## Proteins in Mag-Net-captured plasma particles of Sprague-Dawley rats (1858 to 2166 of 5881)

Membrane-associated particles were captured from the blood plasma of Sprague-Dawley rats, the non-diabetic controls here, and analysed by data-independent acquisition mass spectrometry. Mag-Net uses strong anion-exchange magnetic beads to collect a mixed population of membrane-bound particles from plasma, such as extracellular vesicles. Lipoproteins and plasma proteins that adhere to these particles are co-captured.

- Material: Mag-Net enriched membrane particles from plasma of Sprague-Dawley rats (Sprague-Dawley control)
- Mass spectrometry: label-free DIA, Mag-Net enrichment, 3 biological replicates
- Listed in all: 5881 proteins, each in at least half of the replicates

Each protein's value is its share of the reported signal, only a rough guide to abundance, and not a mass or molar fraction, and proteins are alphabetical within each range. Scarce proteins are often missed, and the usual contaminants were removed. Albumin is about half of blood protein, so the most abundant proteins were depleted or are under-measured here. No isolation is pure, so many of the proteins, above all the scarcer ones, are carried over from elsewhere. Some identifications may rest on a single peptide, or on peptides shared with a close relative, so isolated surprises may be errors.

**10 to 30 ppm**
ATP-binding cassette sub-family A member 7 (Abca7); ABC-type oligopeptide transporter ABCB9 (Abcb9); ATP-binding cassette, subfamily G (WHITE), member 3 (Abcg3); Monoacylglycerol lipase ABHD6 (Abhd6); Abl-interactor 2 (Abi2); Very long-chain specific acyl-CoA dehydrogenase, mitochondrial (Acadvl); Cytoplasmic aconitate hydratase (Aco1); ADAM metallopeptidase with thrombospondin type 1 motif, 8 (Adamts8); Adenylate cyclase 9 (Adcy9); ADP-dependent glucokinase (Adpgk); Glycogen debranching enzyme (Agl); Aminoacyl tRNA synthase complex-interacting multifunctional protein 2 (Aimp2); Delta-aminolevulinic acid dehydratase (Alad); Ankyrin repeat domain 28 (Ankrd28); Amyloid beta precursor like protein 1 (Aplp1); Adipocyte plasma membrane-associated protein (Apmap); Serine/threonine-protein kinase A-Raf (Araf); ADP-ribosylation factor GTPase-activating protein 1 (Arfgap1); Armadillo repeat-containing protein 10 (Armc10); Activating signal cointegrator 1 complex subunit 2 (Ascc2); Arginyl-tRNA--protein transferase 1 (Ate1); Bifunctional purine biosynthesis protein ATIC (Atic); V-type proton ATPase subunit E 1 (Atp6v1e1).
Zinc-alpha-2-glycoprotein (Azgp1); D-beta-hydroxybutyrate dehydrogenase, mitochondrial (Bdh1); Baculoviral IAP repeat-containing 6 (Birc6); UHRF1 binding protein 1-like (Bltp3b); non-specific serine/threonine protein kinase (Braf); BRICK1 subunit of SCAR/WAVE actin nucleating complex (Brk1); Similar to AVLV472 (C18h5orf46); Complement C1q subcomponent subunit B (C1qb); Complement component 1 Q subcomponent-binding protein, mitochondrial (C1qbp); Calcyclin-binding protein (Cacybp); Calcium-binding and coiled-coil domain-containing protein 1 (Calcoco1); Calcium/calmodulin-dependent protein kinase type II subunit gamma (Camk2g); Caspase-6 (Casp6); PAT complex subunit CCDC47 (Ccdc47); Antigen-presenting glycoprotein CD1d (Cd1d); Serine/threonine-protein kinase MRCK alpha (Cdc42bpa); Cadherin-related family member 2 (Cdhr2); CDK5 regulatory subunit-associated protein 3 (Cdk5rap3); Centrosomal protein 170 (Cep170); Ceramide transfer protein (Cert1); Carbohydrate sulfotransferase 11 (Chst11); Carbohydrate sulfotransferase (Chst12); Carbohydrate sulfotransferase 3 (Chst3).
Cartilage intermediate layer protein 2 (Cilp2); CLIP-associating protein 2 (Clasp2); C-type lectin domain family 2 member D11 (Clec2d11); Methylosome subunit pICln (Clns1a); CCR4-NOT transcription complex, subunit 1 (Cnot1); Conserved oligomeric Golgi complex subunit 2 (Cog2); Conserved oligomeric Golgi complex subunit 3 (Cog3); Conserved oligomeric Golgi complex subunit 5 (Cog5); Collagen type VI alpha 2 chain (Col6a2); COP9 signalosome subunit 7B (Cops7b); Copine 2 (Cpne2); Casein kinase II subunit alpha (Csnk2a1); Casein kinase 2 alpha 2 (Csnk2a2); Carboxypeptidase (Ctsa); DDHD domain containing 2 (Ddhd2); ATP-dependent RNA helicase DDX1 (Ddx1); Derlin (Derl2); Diacylglycerol kinase alpha (Dgka); Dehydrogenase/reductase 7 (Dhrs7); Dentin matrix acidic phosphoprotein 1 (Dmp1); DnaJ heat shock protein family (Hsp40) member C13 (Dnajc13); Aspartyl aminopeptidase (Dnpep); Dedicator of cytokinesis 11 (Dock11).
Dipeptidase 2 (Dpep2); Dipeptidyl peptidase 2 (Dpp7); Dual specificity tyrosine-phosphorylation-regulated kinase 1A (Dyrk1a); Delta(3,5)-Delta(2,4)-dienoyl-CoA isomerase, mitochondrial (Ech1); Ecm29 proteasome adaptor and scaffold (Ecpas); Eukaryotic translation initiation factor 4C (Eif1ax); Translation initiation factor eIF2B subunit epsilon (Eif2b5); Eukaryotic translation initiation factor 4E (Eif4e); Eukaryotic translation initiation factor 4H (Eif4h); Very long chain fatty acid elongase 5 (Elovl5); Elongator complex protein 3 (Elp3); Ig-like domain-containing protein (ENSRNOG00000062762); Ig-like domain-containing protein (ENSRNOG00000062853); Ig-like domain-containing protein (ENSRNOG00000063277); Ig-like domain-containing protein (ENSRNOG00000064806); Ig-like domain-containing protein (ENSRNOG00000065237); Ig-like domain-containing protein (ENSRNOG00000067551); Ig-like domain-containing protein (ENSRNOG00000067883); Ig-like domain-containing protein (ENSRNOG00000069071); Ig-like domain-containing protein (ENSRNOG00000069898); Ig-like domain-containing protein (ENSRNOG00000070109); Ig-like domain-containing protein (ENSRNOG00000070721); Ig-like domain-containing protein (ENSRNOG00000071026).
Endoplasmic reticulum aminopeptidase 1 (Erap1); ERO1-like protein alpha (Ero1a); Exocyst complex component 1 (Exoc1); Exocyst complex component 8 (Exoc8); Coagulation factor XI (F11); Fatty acid-binding protein 5 (Fabp5); FAS-associated factor 2 (Faf2); Family with sequence similarity 114, member A1 (Fam114a1); Family with sequence similarity 177, member A1 (Fam177a1); Fibrillin 2 (Fbn2); Squalene synthase (Fdft1); Farnesyl pyrophosphate synthase (Fdps); peptidylprolyl isomerase (Fkbp2); Formin-binding protein 1 (Fnbp1); Tyrosine-protein kinase Fyn (Fyn); G3BP stress granule assembly factor 2 (G3bp2); Glycine--tRNA ligase (Gars1); Glucosylceramidase (Gba); Non-lysosomal glucosylceramidase (Gba2); Glycerophosphodiester phosphodiesterase 1 (Gde1); Golgi associated, gamma adaptin ear containing, ARF binding protein 2 (Gga2); Glycerol kinase (Gk); Alpha-galactosidase (Gla).
Glutaredoxin-1 (Glrx); Golgi reassembly-stacking protein 2 (Gorasp2); G1 to S phase transition 2 (Gspt2); Glutathione S-transferase kappa 1 (Gstk1); HBS1-like protein (Hbs1l); Histone deacetylase 4 (Hdac4); Vigilin (Hdlbp); E3 ubiquitin-protein ligase (Hectd1); Histidine triad nucleotide binding protein 2 (Hint2); Heterogeneous nuclear ribonucleoprotein F (Hnrnpf); HtrA serine peptidase 2 (Htra2); Intercellular adhesion molecule 2 (Icam2); Insulin-like growth factor-binding protein 5 (Igfbp5); Ig-like domain-containing protein (Igh-6-ps1); Ig-like domain-containing protein (Igkvl-ps2); Inhibin beta E chain (Inhbe); phosphoinositide 5-phosphatase (Inpp5b); Inositol polyphosphate-5-phosphatase K (Inpp5k); E3 ubiquitin-protein ligase KCMF1 (Kcmf1); Importin subunit alpha (Kpna3); KRIT1, ankyrin repeat containing (Krit1); Laminin subunit alpha 4 (Lama4); Ragulator complex protein LAMTOR1 (Lamtor1).
LanC lantibiotic synthetase component C-like 2 (Bacterial) (Lancl2); Low density lipoprotein receptor adapter protein 1 (Ldlrap1); Protein lin-7 homolog C (Lin7c); LPS responsive beige-like anchor protein (Lrba); Leucine-rich repeat neuronal protein 1 (Lrrn1); Lysozyme C-1 (Lyz1); Alpha-mannosidase 2C1 (Man2c1); Beta-mannosidase (Manba); Microtubule-associated protein 1S (Map1s); mitogen-activated protein kinase kinase kinase (Map3k5); Microtubule-associated protein 4 (Map4); Mitogen-activated protein kinase kinase kinase kinase 1 (Map4k1); Mitogen-activated protein kinase kinase kinase kinase 4 (Map4k4); MAP kinase-activated protein kinase 3 (Mapkapk3); S-adenosylmethionine synthase isoform type-2 (Mat2a); Megakaryocyte-associated tyrosine-protein kinase (Matk); Cell surface glycoprotein MUC18 (Mcam); Malic enzyme (Me2); Mitochondrial fission factor (Mff); Mitofusin-2 (Mfn2); Major facilitator superfamily domain containing 6 (Mfsd6); Alpha-1,6-mannosyl-glycoprotein 2-beta-N-acetylglucosaminyltransferase (Mgat2); Alpha-1,6-mannosylglycoprotein 6-beta-N-acetylglucosaminyltransferase A (Mgat5).
MOB kinase activator 1A (Mob1a); Mitochondrial ribosomal protein L12 (Mrpl12); Macrophage stimulating 1 (Mst1); ATP synthase F(0) complex subunit 8 (Mt-atp8); Myotubularin related protein 9 (Mtmr9); RCR-type E3 ubiquitin transferase (Mycbp2); N(alpha)-acetyltransferase 15, NatA auxiliary subunit (Naa15); N-acetyl-alpha-glucosaminidase (Naglu); NLR family, apoptosis inhibitory protein 6 (Naip6); NSF attachment protein gamma (Napg); asparagine--tRNA ligase (Nars1); Cytoplasmic protein (Nck1); NADH dehydrogenase [ubiquinone] 1 alpha subcomplex subunit 11 (Ndufa11); NADH dehydrogenase [ubiquinone] 1 alpha subcomplex subunit 2 (Ndufa2); NADH dehydrogenase [ubiquinone] 1 alpha subcomplex subunit 3 (Ndufa3); NADH dehydrogenase [ubiquinone] 1 beta subcomplex subunit 4 (Ndufb4); NADH dehydrogenase [ubiquinone] iron-sulfur protein 3, mitochondrial (Ndufs3); NADH dehydrogenase [ubiquinone] iron-sulfur protein 4, mitochondrial (Ndufs4); NADH dehydrogenase [ubiquinone] iron-sulfur protein 5 (Ndufs5); NIMA-related kinase 9 (Nek9); Glioblastoma amplified sequence (Nipsnap2); Neurogenic locus notch homolog protein 2 (Notch2); Neuroplastin (Nptn).
Nuclear migration protein nudC (Nudc); Opioid growth factor receptor (Ogfr); Oxysterol-binding protein (Osbpl3); Ig delta chain C region (P01883); P2Y purinoceptor 12 (P2ry12); Progestin and adipoQ receptor family member 4 (Paqr4); Propionyl-CoA carboxylase alpha chain, mitochondrial (Pcca); Programmed cell death protein 6 (Pdcd6); Platelet-derived growth factor C (Pdgfc); Protein pelota homolog (Pelo); Prefoldin subunit 1 (Pfdn1); 6-phosphogluconolactonase (Pgls); Phosphatidylinositol transfer protein, cytoplasmic 1 (Pitpnc1); Plexin domain containing 1 (Plxdc1); Serum paraoxonase/lactonase 3 (Pon3); Inositol hexakisphosphate and diphosphoinositol-pentakisphosphate kinase (Ppip5k2); Protein phosphatase 1E (Ppm1e); Protein phosphatase 1 regulatory subunit 21 (Ppp1r21); Neurabin-2 (Ppp1r9b); Serine/threonine-protein phosphatase 2A 56 kDa regulatory subunit (Ppp2r5e); Prolylcarboxypeptidase (Prcp); 5'-AMP-activated protein kinase subunit gamma-1 (Prkag1); Protein arginine N-methyltransferase 1 (Prmt1).
Proline dehydrogenase (Prodh); Prominin 1 (Prom1); Proline-rich coiled-coil 2C (Prrc2c); Presenilin-1 (Psen1); 26S proteasome non-ATPase regulatory subunit 9 (Psmd9); Proteasome activator complex subunit 2 (Psme2); Receptor-type tyrosine-protein phosphatase epsilon (Ptpre); RAB2B, member RAS oncogene family (Rab2b); Ras-related protein Rab-4B (Rab4b); RAB guanine nucleotide exchange factor 1 (Rabgef1); RAN binding protein 3 (Ranbp3); cullin-RING-type E3 NEDD8 transferase (Rbx1); RELA proto-oncogene, NF-kB subunit (Rela); Rho-related GTP-binding protein RhoB (Rhob); Receptor-interacting serine/threonine-protein kinase 3 (Ripk3); Ring finger protein 11-like 1 (Rnf11); Large ribosomal subunit protein uL16 (Rpl10); Large ribosomal subunit protein eL13 (Rpl13); Large ribosomal subunit protein eL20 (Rpl18a); Large ribosomal subunit protein eL19 (Rpl19); Large ribosomal subunit protein eL22 (Rpl22); Large ribosomal subunit protein uL4 (Rpl4); Large ribosomal subunit protein eL6 (Rpl6).
Large ribosomal subunit protein uL30 (Rpl7); Small ribosomal subunit protein uS8 (Rps15a); Small ribosomal subunit protein eS26 (Rps26); Small ribosomal subunit protein eS1 (Rps3a); Ribosomal protein S6 kinase (Rps6ka4); Small ribosomal subunit protein eS8 (Rps8); Similar to CG14967-PA (Rskr); Histocompatibility 2, T region locus 24 (RT1-T24-4); Reticulon-4 receptor-like 2 (Rtn4rl2); RWD domain-containing protein 1 (Rwdd1); SAM and SH3 domain containing 3 (Sash3); Succinate dehydrogenase cytochrome b560 subunit, mitochondrial (Sdhc); Signal peptidase complex catalytic subunit SEC11C (Sec11c); Protein transport protein SEC23 (Sec23a); SEC24 homolog C, COPII coat complex component (Sec24c); Serpin A11 (Serpina11); Endophilin-B1 (Sh3glb1); SH3 domain-containing kinase-binding protein 1 (Sh3kbp1); Shroom family member 4 (Shroom4); NAD-dependent protein deacetylase sirtuin-2 (Sirt2); Zinc transporter 7 (Slc30a7); Solute carrier family 38 member 10 (Slc38a10); Sodium/hydrogen exchanger 9 (Slc9a9).
Small ArfGAP 1 (Smap1); Structural maintenance of chromosomes protein 1A (Smc1a); Sorting nexin (Snx6); Sorbin and SH3 domain containing 3 (Sorbs3); Spermatogenesis associated, serine-rich 2 (Spats2); Serine and arginine rich splicing factor 7 (Srsf7); ST8 alpha-N-acetyl-neuraminide alpha-2,8-sialyltransferase 4 (St8sia4); StAR-related lipid transfer domain containing 9 (Stard9); Signal transducer and activator of transcription (Stat2); E3 ubiquitin-protein ligase CHIP (Stub1); Syntaxin-8 (Stx8); Synaptotagmin-5 (Syt5); TAR DNA-binding protein 43 (Tardbp); Threonine--tRNA ligase 1, cytoplasmic (Tars1); TBC1 domain family, member 17 (Tbc1d17); Transducin (beta)-like 2 (Tbl2); Mitochondrial import inner membrane translocase subunit TIM50 (Timm50); Transmembrane and coiled-coil domain family 2 (Tmcc2); Calcium load-activated calcium channel (Tmco1); Putative divalent cation/proton antiporter TMEM165 (Tmem165); TMEM9 domain family, member B (Tmem9b); Thioredoxin-related transmembrane protein 4 (Tmx4); Torsin-3A (Tor3a).
TPD52 like 1 (Tpd52l1); Trafficking protein particle complex subunit 12 (Trappc12); Trafficking protein particle complex subunit 13 (Trappc13); Trafficking protein particle complex subunit 4 (Trappc4); Tripartite motif-containing 5 (Trim5); Transient receptor ion channel domain-containing protein (Trpc6); Transient receptor potential cation channel, subfamily C, member 7 (Trpc7); Tsukushi (Tsku); Tetraspanin (Tspan14); Tetratricopeptide repeat domain 1 (Ttc1); Tetratricopeptide repeat domain 7B (Ttc7b); Thioredoxin domain-containing protein 9 (Txndc9); Ubiquitin-conjugating enzyme E2 D3 (Ube2d3/Ube2d2); Ube2l3 protein (Ube2l3); Ubiquitin-conjugating enzyme E2 variant 2 (Ube2v2); UPF2, regulator of nonsense mediated mRNA decay (Upf2); Cytochrome b-c1 complex subunit 6, mitochondrial (Uqcrh); Cytochrome b-c1 complex subunit 8 (Uqcrq); Uroporphyrinogen decarboxylase (Urod); Ubiquitin carboxyl-terminal hydrolase 7 (Usp7); Vesicle-associated membrane protein 5 (Vamp5); Vasoactive intestinal polypeptide receptor 2 (Vipr2); Vacuolar protein sorting 13 homolog C (Vps13c).
Vacuolar protein sorting-associated protein 16 homolog (Vps16); Vacuolar protein sorting-associated protein 29 (Vps29); Vacuolar protein sorting-associated protein 33B (Vps33b); VPS35 endosomal protein-sorting factor-like (Vps35l); WASH complex subunit 1 (Washc1); Xylosyltransferase 1 (Xylt1); Protein YIPF3 (Yipf3); Protein YIPF4 (Yipf4); Zinc finger protein-like 1 (Zfpl1); Zinc finger ZZ-type and EF-hand domain containing 1 (Zzef1).